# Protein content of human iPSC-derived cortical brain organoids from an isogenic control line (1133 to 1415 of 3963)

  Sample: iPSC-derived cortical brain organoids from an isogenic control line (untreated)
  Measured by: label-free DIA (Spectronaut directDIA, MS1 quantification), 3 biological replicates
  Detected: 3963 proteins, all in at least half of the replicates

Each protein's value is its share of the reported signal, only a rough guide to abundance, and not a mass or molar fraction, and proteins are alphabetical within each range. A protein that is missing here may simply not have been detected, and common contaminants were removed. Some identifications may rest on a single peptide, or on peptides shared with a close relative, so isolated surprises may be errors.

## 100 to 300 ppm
Gene	Protein id	Description
ABI1	Q8IZP0	Abl interactor 1
ACBD6	Q9BR61	Acyl-CoA-binding domain-containing protein 6
ACOT13	Q9NPJ3	Acyl-coenzyme A thioesterase 13
ACTBL2	Q562R1	Beta-actin-like protein 2
ACTR5	Q9H9F9	Actin-related protein 5
AKR1A1	P14550	Aldo-keto reductase family 1 member A1
AP1B1	Q10567	AP-1 complex subunit beta-1
AP2A2	O94973	AP-2 complex subunit alpha-2
BLVRB	P30043	Flavin reductase (NADPH)
BUB3	O43684	Mitotic checkpoint protein BUB3
CD47	Q08722	Leukocyte surface antigen CD47
CDIPT	O14735	CDP-diacylglycerol--inositol 3-phosphatidyltransferase
CLTA	P09496	Clathrin light chain A
CRYAB	P02511	Alpha-crystallin B chain
CTNNA2	P26232	Catenin alpha-2
DDX46	Q7L014	Probable ATP-dependent RNA helicase DDX46
DIABLO	Q9NR28	Diablo IAP-binding mitochondrial protein
EEF1E1	O43324	Eukaryotic translation elongation factor 1 epsilon-1
EIF2S2	P20042	Eukaryotic translation initiation factor 2 subunit 2
EIF3D	O15371	Eukaryotic translation initiation factor 3 subunit D
EIF4E	P06730	Eukaryotic translation initiation factor 4E
EMD	P50402	Emerin
ETF1	P62495	Eukaryotic peptide chain release factor subunit 1
FLNB	O75369	Filamin-B
FTL	P02792	Ferritin light chain
GLIPR2	Q9H4G4	Golgi-associated plant pathogenesis-related protein 1
GNAI3	P08754	Guanine nucleotide-binding protein G(i) subunit alpha-3
GNPAT	O15228	Dihydroxyacetone phosphate acyltransferase
HEXB	P07686	Beta-hexosaminidase subunit beta
MECP2	P51608	Methyl-CpG-binding protein 2
NAGA	P17050	Alpha-N-acetylgalactosaminidase
NDRG4	Q9ULP0	Protein NDRG4
NXN	Q6DKJ4	Nucleoredoxin
PAK3	O75914	Serine/threonine-protein kinase PAK 3
PCBP3	P57721	Poly(rC)-binding protein 3
PTBP2	Q9UKA9	Polypyrimidine tract-binding protein 2
PUF60	Q9UHX1	Poly(U)-binding-splicing factor PUF60
RAB3C	Q96E17	Ras-related protein Rab-3C
SNRPA1	P09661	U2 small nuclear ribonucleoprotein A'
SPAST	Q9UBP0	Spastin
SPCS3	P61009	Signal peptidase complex subunit 3
TARS3	A2RTX5	Threonine--tRNA ligase 2, cytoplasmic
TECR	Q9NZ01	Very-long-chain enoyl-CoA reductase
TMEM33	P57088	Transmembrane protein 33
TRA2A	Q13595	Transformer-2 protein homolog alpha
UBE2I	P63279	SUMO-conjugating enzyme UBC9
VARS1	P26640	Valine--tRNA ligase
YKT6	O15498	Synaptobrevin homolog YKT6
ZYX	Q15942	Zyxin

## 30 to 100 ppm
Gene	Protein id	Protein
ACAA2	P42765	3-ketoacyl-CoA thiolase, mitochondrial
ACADVL	P49748	Very long-chain specific acyl-CoA dehydrogenase, mitochondrial
ACO1	P21399	Cytoplasmic aconitate hydratase
ADD3	Q9UEY8	Gamma-adducin
AGK	Q53H12	Acylglycerol kinase, mitochondrial
AHNAK	Q09666	Neuroblast differentiation-associated protein AHNAK
AIMP2	Q13155	Aminoacyl tRNA synthase complex-interacting multifunctional protein 2
AKR7A2	O43488	Aflatoxin B1 aldehyde reductase member 2
ALDH18A1	P54886	Delta-1-pyrroline-5-carboxylate synthase
AP1M1	Q9BXS5	AP-1 complex subunit mu-1
APEH	P13798	Acylamino-acid-releasing enzyme
APOE	P02649	Apolipoprotein E
APOO	Q9BUR5	MICOS complex subunit MIC26
ASS1	P00966	Argininosuccinate synthase
ATP1B1	P05026	Sodium/potassium-transporting ATPase subunit beta-1
ATP6V0A1	Q93050	V-type proton ATPase 116 kDa subunit a 1
BCAT1	P54687	Branched-chain-amino-acid aminotransferase, cytosolic
BTBD17	A6NE02	BTB/POZ domain-containing protein 17
BTF3L4	Q96K17	Transcription factor BTF3 homolog 4
C4A/C4B	P0C0L4	Complement C4-A
CA14	Q9ULX7	Carbonic anhydrase 14
CAPRIN1	Q14444	Caprin-1
CDC5L	Q99459	Cell division cycle 5-like protein
CFAP20	Q9Y6A4	Cilia- and flagella-associated protein 20
CHID1	Q9BWS9	Chitinase domain-containing protein 1
CLPP	Q16740	ATP-dependent Clp protease proteolytic subunit, mitochondrial
CLTCL1	P53675	Clathrin heavy chain 2
COPS3	Q9UNS2	COP9 signalosome complex subunit 3
COPS7B	Q9H9Q2	COP9 signalosome complex subunit 7b
COPS8	Q99627	COP9 signalosome complex subunit 8
COPZ1	P61923	Coatomer subunit zeta-1
CORO1B	Q9BR76	Coronin-1B
COX15	Q7KZN9	Heme A synthase COX15
COX4I1	P13073	Cytochrome c oxidase subunit 4 isoform 1, mitochondrial
COX6C	P09669	Cytochrome c oxidase subunit 6C
CPNE2	Q96FN4	Copine-2
CRIP2	P52943	Cysteine-rich protein 2
CRISPLD1	Q9H336	Cysteine-rich secretory protein LCCL domain-containing 1
CROCC	Q5TZA2	Rootletin
CXADR	P78310	Coxsackievirus and adenovirus receptor
CYCS	P99999	Cytochrome c
CYRIB	Q9NUQ9	CYFIP-related Rac1 interactor B
DKC1	O60832	H/ACA ribonucleoprotein complex subunit DKC1
DNAJB6	O75190	DnaJ homolog subfamily B member 6
DNAJC5	Q9H3Z4	DnaJ homolog subfamily C member 5
DNAJC9	Q8WXX5	DnaJ homolog subfamily C member 9
ECI2	O75521	Enoyl-CoA delta isomerase 2
EFL1	Q7Z2Z2	Elongation factor-like GTPase 1
EIF3A	Q14152	Eukaryotic translation initiation factor 3 subunit A
EIF3H	O15372	Eukaryotic translation initiation factor 3 subunit H
EIF3J	O75822	Eukaryotic translation initiation factor 3 subunit J
EML4	Q9HC35	Echinoderm microtubule-associated protein-like 4
EPDR1	Q9UM22	Mammalian ependymin-related protein 1
EPHA5	P54756	Ephrin type-A receptor 5
ERGIC1	Q969X5	Endoplasmic reticulum-Golgi intermediate compartment protein 1
EXOC7	Q9UPT5	Exocyst complex component 7
FABP5P3	A8MUU1	Putative fatty acid-binding protein 5-like protein 3
FAF2	Q96CS3	FAS-associated factor 2
FAM169A	Q9Y6X4	Soluble lamin-associated protein of 75 kDa
FBXO39	Q8N4B4	F-box only protein 39
FDXR	P22570	NADPH:adrenodoxin oxidoreductase, mitochondrial
FERMT2	Q96AC1	Fermitin family homolog 2
FJX1	Q86VR8	Four-jointed box protein 1
FKBP2	P26885	Peptidyl-prolyl cis-trans isomerase FKBP2
FUCA1	P04066	Tissue alpha-L-fucosidase
FXR1	P51114	RNA-binding protein FXR1
FYN	P06241	Tyrosine-protein kinase Fyn
G3BP1	Q13283	Ras GTPase-activating protein-binding protein 1
GAMT	Q14353	Guanidinoacetate N-methyltransferase
GFPT1	Q06210	Glutamine--fructose-6-phosphate aminotransferase [isomerizing] 1
GLRX3	O76003	Glutaredoxin-3
GNAQ	P50148	Guanine nucleotide-binding protein G(q) subunit alpha
GSR	P00390	Glutathione reductase, mitochondrial
GSS	P48637	Glutathione synthetase
GSTO1	P78417	Glutathione S-transferase omega-1
GUK1	Q16774	Guanylate kinase
HCFC1	P51610	Host cell factor 1
HDHD2	Q9H0R4	Haloacid dehalogenase-like hydrolase domain-containing protein 2
HEXA	P06865	Beta-hexosaminidase subunit alpha
HM13	Q8TCT9	Signal peptide peptidase
HMGA1	P17096	High mobility group protein HMG-I/HMG-Y
HMGB3	O15347	High mobility group protein B3
HPRT1	P00492	Hypoxanthine-guanine phosphoribosyltransferase
HYDIN	Q4G0P3	Hydrocephalus-inducing protein homolog
IARS2	Q9NSE4	Isoleucine--tRNA ligase, mitochondrial
IDH3A	P50213	Isocitrate dehydrogenase [NAD] subunit alpha, mitochondrial
IFIT5	Q13325	Interferon-induced protein with tetratricopeptide repeats 5
IFT25	Q9Y547	Intraflagellar transport protein 25 homolog
IGF2BP3	O00425	Insulin-like growth factor 2 mRNA-binding protein 3
IMPA1	P29218	Inositol monophosphatase 1
IMPDH1	P20839	Inosine-5'-monophosphate dehydrogenase 1
IQGAP1	P46940	Ras GTPase-activating-like protein IQGAP1
ISOC1	Q96CN7	Isochorismatase domain-containing protein 1
KCTD12	Q96CX2	BTB/POZ domain-containing protein KCTD12
KRT18	P05783	Keratin, type I cytoskeletal 18
KTN1	Q86UP2	Kinectin
LBR	Q14739	Delta(14)-sterol reductase LBR
LEMD2	Q8NC56	LEM domain-containing protein 2
LNPK	Q9C0E8	Endoplasmic reticulum junction formation protein lunapark
LRP1	Q07954	Prolow-density lipoprotein receptor-related protein 1
LRRC40	Q9H9A6	Leucine-rich repeat-containing protein 40
LSM8	O95777	U6 snRNA-associated Sm-like protein LSm8
LUC7L2	Q9Y383	Putative RNA-binding protein Luc7-like 2
LYPLA1	O75608	Acyl-protein thioesterase 1
MACF1	Q9UPN3	Microtubule-actin cross-linking factor 1, isoforms 1/2/3/4/5
MAP2K1	Q02750	Dual specificity mitogen-activated protein kinase kinase 1
MDK	P21741	Midkine
METTL16	Q86W50	RNA N(6)-adenosine-methyltransferase METTL16
MFGE8	Q08431	Lactadherin
MLEC	Q14165	Malectin
MPI	P34949	Mannose-6-phosphate isomerase
MPZL1	O95297	Myelin protein zero-like protein 1
MSH2	P43246	DNA mismatch repair protein Msh2
MT-ND2	P03891	NADH-ubiquinone oxidoreductase chain 2
MTA1	Q13330	Metastasis-associated protein MTA1
MVD	P53602	Diphosphomevalonate decarboxylase
MYDGF	Q969H8	Myeloid-derived growth factor
MYH9	P35579	Myosin-9
MYO18A	Q92614	Unconventional myosin-XVIIIa
MYO5A	Q9Y4I1	Unconventional myosin-Va
NADK2	Q4G0N4	NAD kinase 2, mitochondrial
NAGLU	P54802	Alpha-N-acetylglucosaminidase
NAMPT	P43490	Nicotinamide phosphoribosyltransferase
NCBP1	Q09161	Nuclear cap-binding protein subunit 1
NCSTN	Q92542	Nicastrin
NDRG2	Q9UN36	Protein NDRG2
NDUFA10	O95299	NADH dehydrogenase [ubiquinone] 1 alpha subcomplex subunit 10, mitochondrial
NDUFA9	Q16795	NADH dehydrogenase [ubiquinone] 1 alpha subcomplex subunit 9, mitochondrial
NDUFS7	O75251	NADH dehydrogenase [ubiquinone] iron-sulfur protein 7, mitochondrial
NF1	P21359	Neurofibromin
NIPSNAP3A	Q9UFN0	Protein NipSnap homolog 3A
NOVA1	P51513	RNA-binding protein Nova-1
NPTN	Q9Y639	Neuroplastin
NRXN2	Q9P2S2	Neurexin-2
NSUN2	Q08J23	RNA cytosine C(5)-methyltransferase NSUN2
NUDT2	P50583	Bis(5'-nucleosyl)-tetraphosphatase [asymmetrical]
NUMA1	Q14980	Nuclear mitotic apparatus protein 1
NUP93	Q8N1F7	Nuclear pore complex protein Nup93
OGDH	Q02218	2-oxoglutarate dehydrogenase complex component E1
ORMDL2/ORMDL3/ORMDL1	Q53FV1	ORM1-like protein 2
PARP14	Q460N5	Protein mono-ADP-ribosyltransferase PARP14
PEF1	Q9UBV8	Peflin
PELP1	Q8IZL8	Proline-, glutamic acid- and leucine-rich protein 1
PEX19	P40855	Peroxisomal biogenesis factor 19
PFKP	Q01813	ATP-dependent 6-phosphofructokinase, platelet type
PIP4P1	Q86T03	Type 1 phosphatidylinositol 4,5-bisphosphate 4-phosphatase
PLBD2	Q8NHP8	Putative phospholipase B-like 2
PLPBP	O94903	Pyridoxal phosphate homeostasis protein
POR	P16435	NADPH--cytochrome P450 reductase
POTEJ	P0CG39	POTE ankyrin domain family member J
PPID	Q08752	Peptidyl-prolyl cis-trans isomerase D
PPIL1	Q9Y3C6	Peptidyl-prolyl cis-trans isomerase-like 1
PPP3CA	Q08209	Protein phosphatase 3 catalytic subunit alpha
PPP3R1	P63098	Calcineurin subunit B type 1
PPP4R3A	Q6IN85	Serine/threonine-protein phosphatase 4 regulatory subunit 3A
PRCP	P42785	Lysosomal Pro-X carboxypeptidase
PTDSS2	Q9BVG9	Phosphatidylserine synthase 2
PTPA	Q15257	Serine/threonine-protein phosphatase 2A activator
QKI	Q96PU8	KH domain-containing RNA-binding protein QKI
RAB35	Q15286	Ras-related protein Rab-35
RAB4A	P20338	Ras-related protein Rab-4A
RAB5B	P61020	Ras-related protein Rab-5B
RAB8B	Q92930	Ras-related protein Rab-8B
RAD23B	P54727	UV excision repair protein RAD23 homolog B
RAE1	P78406	mRNA export factor RAE1
RAP2B	P61225	Ras-related protein Rap-2b
RBM12	Q9NTZ6	RNA-binding protein 12
RBM39	Q14498	RNA-binding protein 39
RBM4	Q9BWF3	RNA-binding protein 4
RCC1	P18754	Regulator of chromosome condensation
RCN2	Q14257	Reticulocalbin-2
RDH11	Q8TC12	Retinol dehydrogenase 11
RER1	O15258	Protein RER1
RHOT1	Q8IXI2	Mitochondrial Rho GTPase 1
RNF170	Q96K19	E3 ubiquitin-protein ligase RNF170
RNMT	O43148	mRNA cap guanine-N(7) methyltransferase
RPS29	P62273	Small ribosomal subunit protein uS14
RSL1D1	O76021	Ribosomal L1 domain-containing protein 1
RTL8C	A6ZKI3	Retrotransposon Gag-like protein 8C
SAFB	Q15424	Scaffold attachment factor B1
SARNP	P82979	SAP domain-containing ribonucleoprotein
SCCPDH	Q8NBX0	Saccharopine dehydrogenase-like oxidoreductase
SDCBP	O00560	Syntenin-1
SEC13	P55735	Protein SEC13 homolog
SEC22B	O75396	Vesicle-trafficking protein SEC22b
SEC23B	Q15437	Protein transport protein Sec23B
SEC61A2	Q9H9S3	Protein transport protein Sec61 subunit alpha isoform 2
SERPINE2	P07093	Glia-derived nexin
SF3B2	Q13435	Splicing factor 3B subunit 2
SLC25A22	Q9H936	Mitochondrial glutamate carrier 1
SLIT1	O75093	Slit homolog 1 protein
SMARCA1	P28370	SWI/SNF-related matrix-associated actin-dependent regulator of chromatin subfamily A member 1
SMARCA4	P51532	SWI/SNF-related matrix-associated actin-dependent regulator of chromatin subfamily A member 4
SNAP91	O60641	Clathrin coat assembly protein AP180
SNCB	Q16143	Beta-synuclein
SNRNP40	Q96DI7	U5 small nuclear ribonucleoprotein 40 kDa protein
SNRPB2	P08579	U2 small nuclear ribonucleoprotein B''
SOD1	P00441	Superoxide dismutase [Cu-Zn]
SPTBN2	O15020	Spectrin beta chain, non-erythrocytic 2
SRR	Q9GZT4	Serine racemase
SRSF4	Q08170	Serine/arginine-rich splicing factor 4
SSR1	P43307	Translocon-associated protein subunit alpha
STT3B	Q8TCJ2	Dolichyl-diphosphooligosaccharide--protein glycosyltransferase subunit STT3B
SUGT1	Q9Y2Z0	Protein SGT1 homolog
SURF4	O15260	Surfeit locus protein 4
SYN1	P17600	Synapsin-1
SYNE1	Q8NF91	Nesprin-1
SYT1	P21579	Synaptotagmin-1
TCERG1	O14776	Transcription elongation regulator 1
THRAP3	Q9Y2W1	Thyroid hormone receptor-associated protein 3
TM9SF3	Q9HD45	Transmembrane 9 superfamily member 3
TMEM109	Q9BVC6	Voltage-gated monoatomic cation channel TMEM109
TMEM65	Q6PI78	Transmembrane protein 65
TMEM97	Q5BJF2	Sigma intracellular receptor 2
TMX3	Q96JJ7	Protein disulfide-isomerase TMX3
TOM1	O60784	Target of Myb1 membrane trafficking protein
TPBG	Q13641	Trophoblast glycoprotein
TRAP1	Q12931	Heat shock protein 75 kDa, mitochondrial
TSN	Q15631	Translin
TWF1	Q12792	Twinfilin-1
TWF2	Q6IBS0	Twinfilin-2
TXNRD1	Q16881	Thioredoxin reductase 1, cytoplasmic
UBXN1	Q04323	UBX domain-containing protein 1
UQCRQ	O14949	Cytochrome b-c1 complex subunit 8
USP7	Q93009	Ubiquitin carboxyl-terminal hydrolase 7
VAC14	Q08AM6	Protein VAC14 homolog
VBP1	P61758	Prefoldin subunit 3
VKORC1	Q9BQB6	Vitamin K epoxide reductase complex subunit 1
VPS26B	Q4G0F5	Vacuolar protein sorting-associated protein 26B
VPS51	Q9UID3	Vacuolar protein sorting-associated protein 51 homolog
VWA5A	O00534	von Willebrand factor A domain-containing protein 5A
WDR5	P61964	WD repeat-containing protein 5
WLS	Q5T9L3	Protein wntless homolog
ZNF207	O43670	BUB3-interacting and GLEBS motif-containing protein ZNF207